Title: Mrc2 (C-type mannose receptor 2) in Mus musculus

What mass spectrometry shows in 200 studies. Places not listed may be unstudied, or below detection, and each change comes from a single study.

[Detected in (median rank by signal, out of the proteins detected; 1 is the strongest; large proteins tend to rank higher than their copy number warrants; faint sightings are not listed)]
  skin fibroblasts  no. 300 of 5400 (1 study)
  nucleus pulposus  no. 340 of 4300 (1 study)
  blood myeloid cells  no. 410 of 6000 (1 study)
  pericytes  no. 390 of 5000 (1 study)
  tenocytes  no. 550 of 6200 (1 study)
  calvarial osteoblasts  no. 660 of 4800 (1 study)
  CLU177 cells  no. 640 of 4100 (1 study)
  fibroblasts  no. 840 of 6400 (2 studies, 310 to 1400)
  cerebrospinal fluid  no. 430 of 1500 (6 studies, 360 to 700)
  3T3-L1 adipocytes  no. 650 of 3000 (1 study)
  glomeruli  no. 1300 of 9700 (1 study)
  amniotic fluid  no. 330 of 530 (1 study)
  lung fibroblasts  no. 1200 of 7100 (1 study)
  diaphragm  no. 1100 of 6100 (1 study)
  thoracic aorta  no. 1400 of 7900 (1 study)
  blood plasma  no. 810 of 2400 (1 study)
  cortical astrocytes  no. 1400 of 6500 (1 study)
  lymph node fibroblastic reticular cells  no. 890 of 2800 (1 study)
  embryo head  no. 1500 of 7400 (1 study)
  pulmonary artery smooth muscle cells  no. 820 of 2200 (1 study)
  TtT/GF cells  no. 790 of 2000 (1 study)
  embryonic fibroblasts  no. 1300 of 5300 (22 studies, middle half 1100 to 1800)
  forepaw  no. 1100 of 3500 (1 study)
  circle of Willis  no. 1200 of 4000 (1 study)
  lung tumor  no. 1500 of 5500 (1 study)
  pancreatic ductal adenocarcinoma xenograft (Homo sapiens with Mus musculus)  no. 1100 of 2800 (1 study)
  podocytes  no. 1300 of 3500 (1 study)
  cardiac outflow tract  no. 1800 of 6200 (1 study)
  subcutaneous adipose tissue  no. 1900 of 6200 (2 studies, 1300 to 2400)
  skin  no. 1200 of 2700 (3 studies, 970 to 1900)
  sciatic nerve  no. 2000 of 6400 (5 studies, 770 to 2600)
  lung  no. 1900 of 5800 (17 studies, middle half 1400 to 2300)
  testis  no. 2500 of 9600 (2 studies, 520 to 4400)
  tendon  no. 1400 of 3000 (2 studies, 740 to 2100)
  aortic arch  no. 1100 of 1700 (1 study)
  gonadal white adipocytes  no. 2400 of 7600 (1 study)
  glomerulus  no. 2200 of 6200 (4 studies, 1200 to 3100)
  aorta  no. 1800 of 4400 (3 studies, 1300 to 1900)
  ovary  no. 2400 of 6900 (2 studies, 2000 to 2700)
  kidney glomerulus  no. 2700 of 8800 (1 study)
  somites  no. 2600 of 7500 (1 study)
  LLC cells  no. 2200 of 5500 (1 study)
  paw skin  no. 2500 of 6900 (2 studies, 2300 to 2700)
  muscle stem cells  no. 2500 of 6900 (1 study)
  visceral adipose tissue  no. 2400 of 6300 (2 studies, 2300 to 2600)
  C2C12 myotubes  no. 1900 of 3800 (3 studies, 1600 to 1900)
  NIH-3T3 cells  no. 2400 of 5700 (5 studies, 1400 to 3800)
  aortic root  no. 1600 of 2400 (1 study)
  tibialis anterior muscle  no. 1700 of 3000 (1 study)
  back skin  no. 1900 of 3600 (1 study)
  Pfa1 embryonic fibroblasts  no. 1700 of 2800 (1 study)
  head  no. 2500 of 5800 (1 study)
  C2C12 cells  no. 2600 of 6100 (2 studies, 1800 to 3400)
  superior mesenteric artery  no. 1700 of 2400 (1 study)
  primary myoblasts  no. 2400 of 5000 (2 studies, 1500 to 3300)
  epididymal white adipose tissue  no. 2500 of 5500 (4 studies, 1100 to 4000)
  dorsal root ganglion  no. 3100 of 7900 (3 studies, 2400 to 4000)
  anterior presomitic mesoderm  no. 3100 of 7500 (1 study)
  posterior presomitic mesoderm  no. 3000 of 7400 (1 study)
  calvaria  no. 2500 of 4600 (1 study)
  heart  no. 2500 of 4500 (6 studies, 890 to 3400)
  mesangial cells  no. 2200 of 3500 (1 study)
  stomach  no. 3400 of 8000 (2 studies, 2000 to 4900)
  right atrium  no. 3000 of 5500 (2 studies, 2600 to 3300)
  skeletal muscle  no. 2500 of 3800 (5 studies, 1600 to 3000)
  subcutaneous white adipose tissue  no. 3200 of 6100 (3 studies, 1800 to 3900)
  left atrium  no. 3000 of 5300 (2 studies, 2900 to 3000)
  spleen  no. 3600 of 7500 (3 studies, 3600 to 4300)
  brown adipose tissue  no. 3100 of 5600 (4 studies, 2000 to 4000)
  colon  no. 3900 of 8800 (3 studies, 3900 to 4900)
  soleus muscle  no. 2900 of 4800 (5 studies, 1600 to 3500)
  kidney  no. 3300 of 5900 (14 studies, middle half 2000 to 3700)
  Pfa1 cells  no. 2800 of 4100 (1 study)
  neuroblastoma tumor  no. 4000 of 8200 (2 studies, 1200 to 6800)
  left ventricle  no. 3200 of 4800 (2 studies, 3100 to 3300)
  cardiomyocytes  no. 3500 of 5500 (1 study)
  right ventricle  no. 3400 of 4900 (2 studies, 3200 to 3600)
  heart left ventricle  no. 3500 of 5100 (1 study)
  embryo  no. 3800 of 5700 (1 study)
  brain  no. 4500 of 7800 (3 studies, 3700 to 7000)
  liver  no. 4400 of 7000 (3 studies, 3000 to 6700)
  adipose tissue  no. 4300 of 6500 (1 study)
  cortex  no. 4500 of 6700 (1 study)
  mammary xenograft tumor (Homo sapiens with Mus musculus)  no. 5000 of 8100 (1 study)
  cultured microglia  no. 4700 of 7000 (1 study)
  pancreas  no. 5400 of 7900 (1 study)
  bone marrow-derived macrophages  no. 5300 of 7800 (1 study)

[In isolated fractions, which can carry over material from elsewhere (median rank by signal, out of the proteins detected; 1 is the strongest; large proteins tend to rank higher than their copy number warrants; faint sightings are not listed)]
  primary myoblasts, cytoplasm  no. 54 of 3800 (1 study)
  embryonic fibroblasts, cell surface  no. 39 of 570 (1 study)
  embryonic fibroblasts, membranes  no. 150 of 3700 (1 study)
  9091 pancreatic cancer cells, culture medium  no. 190 of 2700 (1 study)
  MC3T3-E1 osteoblasts, extracellular vesicles  no. 160 of 650 (1 study)
  urinary bladder, integral membranes  no. 400 of 1800 (1 study)
  tail tendon, soluble fraction  no. 610 of 2600 (1 study)
  brain endothelial cells, culture medium  no. 560 of 2000 (1 study)
  lung, extracellular vesicles  no. 700 of 2600 (1 study)
  gonadal white adipocytes, culture medium  no. 1200 of 6900 (1 study)
  hepatic stellate cells, membranes  no. 1000 of 3900 (1 study)
  brain endothelial cells, extracellular vesicles  no. 1300 of 4900 (1 study)

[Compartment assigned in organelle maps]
  plasma membrane  cortical neurons, kidney, liver

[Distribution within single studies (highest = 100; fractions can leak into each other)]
  right atrium 100, left atrium 76, left ventricle 43, right ventricle 37
  podocytes 100, mesangial cells 31
  sciatic nerve 100, paw skin 62, dorsal root ganglion 45

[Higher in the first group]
  low-quality vs standard-quality feeder layer, medium at 16 h [conditioned medium of lethally irradiated mouse 3T3-J2 fibroblast feeder cells]: 1.7-fold (n=3)
  trametinib plus nintedanib (3 days) vs untreated [secreted proteins in concentrated culture supernatant of mouse 9091 pancreatic cancer cells]: 3.8-fold (n=3)
  trametinib plus nintedanib (7 days) vs untreated [secreted proteins in concentrated culture supernatant of mouse 9091 pancreatic cancer cells]: 5.8-fold (n=3)
  obese vs lean mice, SEC-isolated AdEVs [adipocyte-derived extracellular vesicles from epididymal white adipose tissue of male C57BL/6J mice, isolated by size-exclusion chromatography]: quantified only in obese SEC (n=4)
  high-fat diet vs normal chow diet [aorta arch of adult male Ldlr-/- mice]: 1.7-fold (n=5)
  angiotensin II infusion vs saline [aorta segments of adult male Apoe-/- mice]: 3.1-fold (n=48)
  angiotensin II infusion vs saline [aorta segments of adult male Ldlr-/- mice]: 4.4-fold (n=48)
  high-fat diet vs regular chow diet, 6 months [aorta of Ldlr-deficient mice]: 2.5-fold (n=4)
  smooth muscle Srf knockout vs Cre-negative control [whole aorta of Srf-floxed mice treated with tamoxifen]: 1.9-fold (n=6)
  Zbed6 knockout vs wild type [C2C12 mouse myoblast cells]: 1.9-fold
  treated vs untreated [distal colon of mice]: 2.2-fold (n=8)
  CYLD-deficient vs wild-type, day 3 of reprogramming [mouse embryonic fibroblasts and early iPSC colonies during reprogramming with Yamanaka factors]: 2.2-fold (n=3)
  72 h vs 0 h [mouse embryonic stem cell-derived gastruloids]: 5.8-fold (n=3)
  96 h vs 0 h [mouse embryonic stem cell-derived gastruloids]: 6.4-fold (n=3)
  120 h vs 0 h [mouse embryonic stem cell-derived gastruloids]: 15-fold (n=3)
  heterozygous Chchd10 mutant knock-in vs wild type [heart tissue of mice]: 1.8-fold (n=4)
  AAV wild-type Rbm20 vs PBS, in wild-type mice [hearts of mice]: 1.7-fold (n=4)
  Rbm20-R636Q homozygous (DCM) vs wild type, both given PBS [hearts of mice]: 1.3-fold (n=4)
  Rbm20 P635L knock-in vs wild type [NP-40 soluble fraction of left ventricles of 14-17 week old mice]: 1.5-fold (n=6)
  high-fat diet-induced obesity vs chow-fed control [inguinal white adipose tissue of adult male C57BL/6J mice]: 2-fold (n=5)
  unilateral ureteral obstruction vs sham operation [kidney of adult mice]: 28-fold (n=5)
  Pkd1nl/nl vs wild type [extracted fraction of kidneys from mice]: 6.2-fold (n=4)
  liver-specific Uox knockout vs control [kidney of mice with hepatocyte-specific Uox deletion and control mice]: 2.3-fold (n=6)
  CDAHFD vs regular chow [liver of mice]: 1.7-fold (n=6)
  CCl4 vs olive oil control [liver of male C57BL/6 mice]: 2.7-fold (n=3)
  hepatocyte Tsc1 knockout vs wild type [livers of adult female mice after 24 h fasting]: 1.5-fold (n=4)
  hepatocyte Tsc1 knockout with RagA GTP vs wild type [livers of adult female mice after 24 h fasting]: 2.9-fold (n=4)
  hepatocyte-specific Atg7 knockout vs control [cytoplasmic fraction of livers from 3-month-old C57BL/6 mice]: 9.8-fold
  hepatocyte Atg7 knockout with p62 S351A vs control [cytoplasmic fraction of livers from 3-month-old C57BL/6 mice]: 8-fold
  bleomycin-induced fibrosis at day 28 vs healthy day 0 [lung tissue of mice]: 1.8-fold (n=4)
  bleomycin vs saline, in Vcan heterozygous mice [lung tissue of mice]: 3.9-fold (n=3)
  bleomycin (21 days) vs PBS, in wild type [lung of adult C57BL/6J mice]: 1.3-fold (n=3)
  32 °C vs 37 °C, both in 350 mOsm/l medium [quiescent primary lung fibroblasts from mice, grown to confluence in culture]: 1.5-fold (n=2)
  R3327-5'A cell injection (lung metastases) vs PBS injection [tumor interstitial fluid from lungs of adult mice]: 5.5-fold (n=5)
  APP NL-G-F knock-in vs wild type, 12 months old [CD11b-positive microglia isolated from cerebrum of mice]: 3.1-fold (n=3)
  treated vs untreated [proximal colon of mice]: 2.7-fold (n=8)
  Pkp2 conditional knockout vs control [right ventricle of mice]: 1.6-fold (n=5)
  chronic hypoxia vs standard chow diet (normoxia) [right ventricle of adult mice]: 1.7-fold (n=4)
  smooth muscle-specific LRP1 knockout vs wild type [superior mesenteric artery of 14-week-old mice]: 3.1-fold (n=4)
  high-fat diet vs control diet [visceral white adipose tissue of adult male C57BL/6 mice]: 5.1-fold (n=6)
  high-fat diet in low responders vs control diet [visceral white adipose tissue of adult male C57BL/6 mice]: 4-fold (n=6)

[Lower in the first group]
  day 17 vs day 15 [amniotic fluid of mouse fetuses]: 4.6-fold (n=3)
  day 17 vs day 11 [amniotic fluid of mouse fetuses]: 3.9-fold (n=3)
  Compound 27 Elovl1 inhibitor (5 days) vs vehicle [cytoplasmic fraction of bone marrow cells from INR leukemic mice co-cultured with bone marrow endothelial cells]: 5.9-fold (n=3)
  Compound 27 Elovl1 inhibitor (7 days) vs vehicle [membrane fraction of bone marrow cells from INR leukemic mice co-cultured with bone marrow endothelial cells]: 11-fold (n=3)
  sorafenib vs DMSO [C2C12 mouse myotubes]: 1.6-fold (n=3)
  Clpp knockout vs control, both with non-targeting siRNA [immortalized mouse embryonic fibroblasts]: 2.6-fold (n=3)
  Lonp1 siRNA knockdown (48 h) vs non-targeting siRNA [immortalized mouse embryonic fibroblasts]: 1.9-fold (n=3)
  Clpp knockout plus Lonp1 knockdown vs control [immortalized mouse embryonic fibroblasts]: 5.5-fold (n=3)
  Lonp1 siRNA knockdown vs non-targeting siRNA, both in Clpp knockout cells [immortalized mouse embryonic fibroblasts]: 2.1-fold (n=3)
  Coxiella burnetii infection vs uninfected [extracellular vesicles from J774 mouse macrophage cultures]: 1.6-fold
  4 weeks vs 1 week of age [kidney of C57BL/6J mice]: 1.6-fold (n=10)
  NPLC0393 vs no NPLC0393, both with CCl4 [liver of male C57BL/6 mice]: 2.1-fold (n=3)
  valinomycin vs vehicle [mouse NIH-3T3 fibroblasts]: 4.7-fold (n=3)
  14-week-old vs 4-week-old females [paw skin (dermis and epidermis) of C57BL/6J mice]: 2-fold (n=4)

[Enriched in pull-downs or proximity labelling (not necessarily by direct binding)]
  C15-TurboID proximity labeling vs 802-TurboID control [streptavidin pull-downs from mouse cells expressing ectromelia virus C15 protein constructs]: 2.6-fold (n=5)

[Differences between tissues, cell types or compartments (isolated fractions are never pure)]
  brain capillary fraction vs whole brain lysate [Mus musculus]: 7.1-fold higher (n=4)
  dorsal spinal cord vs dorsal root ganglia [Mus musculus]: quantified only in DRG (n=6)
  lung vs liver, ZT7 [Mus musculus nuclear extract]: quantified only in Lung ZT7 (n=3)
  mesangial cells vs endothelial cells [Mus musculus]: quantified only in mesangial (n=5)
  podocytes vs endothelial cells [Mus musculus]: quantified only in podocyte (n=5)
  right atrium vs right ventricle [heart tissue of mice]: 2.7-fold higher (n=3)
  somites vs anterior PSM at timepoint 1 [Mus musculus]: 1.8-fold higher (n=4)
  somites vs anterior PSM at timepoint 2 [Mus musculus]: 1.6-fold higher (n=4)

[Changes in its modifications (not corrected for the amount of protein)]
  S1452 phosphorylation (Q64449): BCNU and auranofin (2 h) vs untreated, both stimulated with insulin [3T3-L1 adipocytes differentiated in culture from fibroblasts]: 2.2-fold lower (n=4)
  S1452 phosphorylation (Q64449): insulin stimulation vs no insulin, both untreated [3T3-L1 adipocytes differentiated in culture from fibroblasts]: 2-fold higher (n=4)
  S1455 phosphorylation (Q64449): human ULK1 re-expression vs vector control, both starved in HBSS [ULK1/ULK2 double knockout mouse embryonic fibroblasts]: 1.8-fold lower (n=5)
  Y1451 phosphorylation (Q64449): insulin (100 nM, 10 min) vs no insulin, in control cells [mouse 3T3-L1 adipocytes differentiated in culture]: 9.9-fold higher (n=6)
  Y1451 phosphorylation (Q64449): TNF vs untreated, both insulin-stimulated [mouse 3T3-L1 adipocytes differentiated in culture]: 2.7-fold lower (n=4)